Phc3 (Polyhomeotic-like protein 3), Mus musculus

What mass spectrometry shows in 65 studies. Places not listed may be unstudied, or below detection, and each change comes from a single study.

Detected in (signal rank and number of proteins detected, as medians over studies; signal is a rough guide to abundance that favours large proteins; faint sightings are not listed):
  γδT17 cells; #2900 of 6100 (1 study)
  nucleus pulposus; #2600 of 4300 (1 study)
  intestinal crypts; #2600 of 4100 (1 study)
  T cells; #3500 of 7400 (1 study)
  hepatoma cells; #3800 of 8600 (1 study)
  induced regulatory T cells; #2600 of 3800 (1 study)
  astrocytes; #3300 of 6200 (1 study)
  microglia; #3400 of 6300 (3 studies, 3300 to 4300)
  hepatocytes; #3300 of 5800 (2 studies, 2600 to 3900)
  embryonic fibroblasts; #4100 of 8600 (2 studies, 3300 to 4900)
  cytotoxic T cells; #3600 of 6700 (4 studies, 3100 to 4000)
  CD8+ T cells; #3700 of 6700 (7 studies, 3300 to 4700)
  forebrain excitatory neurons; #3100 of 4700 (1 study)
  visceral adipose tissue; #3800 of 6400 (2 studies, 2800 to 4800)
  ovary; #4300 of 7900 (1 study)
  spleen; #4400 of 8300 (1 study)
  retina; #4400 of 7700 (1 study)
  subcutaneous adipose tissue; #4600 of 8700 (1 study)
  glomerulus; #4300 of 7400 (2 studies, 3800 to 4700)
  CD4+ T cells; #4200 of 7100 (4 studies, 3600 to 4800)
  liver; #4100 of 6600 (5 studies, 2500 to 5500)
  striatum; #4900 of 8800 (1 study)
  mast cells; #4300 of 6600 (1 study)
  lung; #5300 of 9700 (1 study)
  E0771 cells; #4200 of 6000 (1 study)
  brain; #4900 of 8000 (2 studies, 3500 to 6400)
  lymph node T cells; #4700 of 7000 (1 study)
  brown adipose tissue; #5000 of 7900 (1 study)
  podocytes; #4800 of 7400 (1 study)
  activated B cells; #5100 of 7800 (2 studies, 4600 to 5700)
  glomeruli; #5800 of 9700 (1 study)
  cortical neurons; #5800 of 8600 (1 study)
  kidney glomerulus; #5900 of 8800 (1 study)
  primary neurons; #6300 of 9200 (1 study)

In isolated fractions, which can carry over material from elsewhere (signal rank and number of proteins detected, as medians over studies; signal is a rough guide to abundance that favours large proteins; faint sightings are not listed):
  forebrain excitatory neurons, nucleus; #540 of 2100 (1 study)
  brain, pericentric heterochromatin; #720 of 2800 (1 study)

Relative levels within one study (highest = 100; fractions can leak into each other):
  kidney 100, brain 44, liver 37

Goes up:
  primary B cells from mouse lymph nodes | activated vs naive | 1.6x (n=3)
  decellularized extracellular matrix of colon from mice | DSS colitis day 80 vs healthy | 3.3x (n=5)
  primary hepatocytes isolated from mouse liver, cultured | Lrrc58 siRNA A vs scramble siRNA | 2.2x (n=5)
  primary hepatocytes isolated from mouse liver, cultured | Lrrc58 siRNA B vs scramble siRNA | 1.5x (n=5)
  intestinal epithelial cells isolated from the colon of mice | wild-type Citrobacter rodentium infection vs uninfected | 1.4x (n=2)
  sorted male germ cells from mouse testis | early pachytene vs zygotene spermatocytes | quantified only in Early pachytene (n=3)

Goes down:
  B cells purified from lymph nodes of adult C57BL/6 mice | anti-CD40 + IL-4 (40 h) vs naive | 1.6x (n=3)
  B cells purified from lymph nodes of adult C57BL/6 mice | anti-IgM (40 h) vs naive | 2.8x (n=3)
  B cells purified from lymph nodes of adult C57BL/6 mice | anti-IgM + anti-CD40 (40 h) vs naive | 4.3x (n=3)
  B cells purified from lymph nodes of adult C57BL/6 mice | anti-IgM + anti-CD40 + IL-4 (40 h) vs naive | 2.5x (n=3)
  B cells purified from lymph nodes of adult C57BL/6 mice | anti-IgM + IL-4 (40 h) vs naive | 2x (n=3)
  primary CD4+ T cells from mice transduced with an empty vector | CD3/CD28 activation for 24 h vs non-stimulated, empty vector | 1.7x (n=4)
  primary CD4+ T cells from mice transduced with an empty vector | CD3/CD28 activation for 48 h vs non-stimulated, empty vector | 2.5x (n=4)
  decellularized extracellular matrix of colon from mice | DSS colitis day 10 vs healthy | 2x (n=5)
  cultured primary mouse mast cells | IgE, IL-4 and IL-33 vs untreated | 1.7x (n=4)
  primary hepatocytes isolated from liver of adult male C57BL/6NTac mice and 2D-cultured vs liver of adult male C57BL/6NTac mice | 24 h 2D culture of primary hepatocytes vs whole liver | 5.3x (n=8)
  sorted male germ cells from mouse testis | round spermatids vs late diplotene spermatocytes | 2x (n=3)
  sorted male germ cells from mouse testis | zygotene vs leptotene spermatocytes | quantified only in Leptotene (n=3)

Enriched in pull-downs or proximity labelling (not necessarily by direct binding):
  streptavidin pull-downs from mouse embryonic stem cells stably expressing BirA* fusion proteins | BirA*-LSD1 pull-down vs BirA*-NLS, retinoic acid for 24 h | 8.1x (n=4)
  streptavidin pull-downs from mouse embryonic stem cells stably expressing BirA* fusion proteins | BirA*-LSD1 pull-down vs BirA*-NLS, retinoic acid for 66 h | 6.7x (n=4)

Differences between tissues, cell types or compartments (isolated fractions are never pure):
  Mus musculus | kidney vs brain | 2.2x higher (n=2)
  Mus musculus nuclear extract | kidney vs liver, ZT4 | 2.7x higher (n=3)
  Mus musculus nuclear extract | kidney vs liver, ZT7 | 2.8x higher (n=3)

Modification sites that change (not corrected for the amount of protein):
  S231 phosphorylation (Q8CHP6): mouse 3T3-L1 adipocytes differentiated in culture | TNF vs untreated, both insulin-stimulated | 2.1x higher (n=4)
  S261 phosphorylation (Q8CHP6): mouse Ba/F3 cells expressing FLT3-ITD with the insertion in the juxtamembrane domain | quizartinib (24 h) vs untreated | 2.2x higher (n=4)
  S261 phosphorylation (Q8CHP6): hippocampus of adult male C57BL/6N mice | pilocarpine-induced status epilepticus vs mock treatment, both 4 h after, diazepam given to both | 1.3x lower (n=4)
  S269 phosphorylation (Q8CHP6): mouse Ba/F3 pro-B cells expressing JAK2 | JAK2 V617F vs wild-type JAK2, both untreated | quantified only in WT untreated (n=4)
  S269 phosphorylation (Q8CHP6): hippocampus of adult male C57BL/6N mice | pilocarpine-induced status epilepticus vs mock treatment, both 4 h after, diazepam given to both | 1.3x lower (n=4)
  S312 phosphorylation (Q8CHP6): 3T3-L1 adipocytes differentiated in culture from fibroblasts | BCNU and auranofin (2 h) vs untreated, both stimulated with insulin | 1.8x higher (n=4)
  S312 phosphorylation (Q8CHP6): mouse 3T3-L1 adipocytes differentiated in culture | insulin (100 nM, 10 min) vs no insulin, in control cells | 5.1x higher (n=6)
  S312 phosphorylation (Q8CHP6): mouse 3T3-L1 adipocytes differentiated in culture | insulin (100 nM, 10 min) vs no insulin, in dexamethasone-treated cells | quantified only in dex insulin (n=4)
  S312 phosphorylation (Q8CHP6): mouse 3T3-L1 adipocytes differentiated in culture | insulin (100 nM, 10 min) vs no insulin, in antimycin A-treated cells | 4.2x higher (n=4)
  S312 phosphorylation (Q8CHP6): mouse 3T3-L1 adipocytes differentiated in culture | chronic insulin vs untreated, both insulin-stimulated | 4.2x lower (n=4)
  S312 phosphorylation (Q8CHP6): mouse Ba/F3 pro-B cells expressing JAK2 | ruxolitinib and EPO vs EPO alone, wild-type JAK2 | 2.6x lower (n=4)
  S659 phosphorylation (Q8CHP6): mouse 3T3-L1 adipocytes differentiated in culture | dexamethasone vs untreated, both insulin-stimulated | 1.9x higher (n=4)
  S659 phosphorylation (Q8CHP6): mouse 3T3-L1 adipocytes differentiated in culture | dexamethasone vs untreated, both unstimulated | 1.9x higher (n=4)
  S676 phosphorylation (Q8CHP6): mouse Ba/F3 pro-B cells expressing JAK2 | EPO vs untreated, wild-type JAK2 | 2.6x higher (n=4)
  S676 phosphorylation (Q8CHP6): mouse Ba/F3 pro-B cells expressing JAK2 | ruxolitinib and EPO vs EPO alone, wild-type JAK2 | 3.6x lower (n=4)
  S840 phosphorylation (Q8CHP6): mouse 3T3-L1 adipocytes differentiated in culture | insulin (100 nM, 10 min) vs no insulin, in control cells | 2.1x higher (n=6)
  S840 phosphorylation (Q8CHP6): mouse 3T3-L1 adipocytes differentiated in culture | insulin (100 nM, 10 min) vs no insulin, in dexamethasone-treated cells | 1.7x higher (n=4)
  S840 phosphorylation (Q8CHP6): mouse 3T3-L1 adipocytes differentiated in culture | insulin (100 nM, 10 min) vs no insulin, in TNF-treated cells | 1.9x higher (n=4)
  S840 phosphorylation (Q8CHP6): mouse 3T3-L1 adipocytes differentiated in culture | insulin (100 nM, 10 min) vs no insulin, in MPQ-treated cells | 2.2x higher (n=4); this study has 2 more such comparisons
  S840 phosphorylation (Q8CHP6): ULK1/ULK2 double knockout mouse embryonic fibroblasts | HBSS starvation (1 h) vs fed DMEM, in ULK1-re-expressing cells | 3.5x lower (n=5)
  S840 phosphorylation (Q8CHP6): quiescent primary lung fibroblasts from mice, grown to confluence in culture | 32 °C vs 37 °C, both in 350 mOsm/l medium | 1.9x lower (n=2)
  S860 phosphorylation (Q8CHP6): ULK1/ULK2 double knockout mouse embryonic fibroblasts | HBSS starvation (1 h) vs fed DMEM, in ULK1-re-expressing cells | 1.5x higher (n=5)
  S884 phosphorylation (Q8CHP6): cortex of 4-6 week-old mice | TrkC D240A;D242A knock-in vs wild type | 1.4x lower (n=4)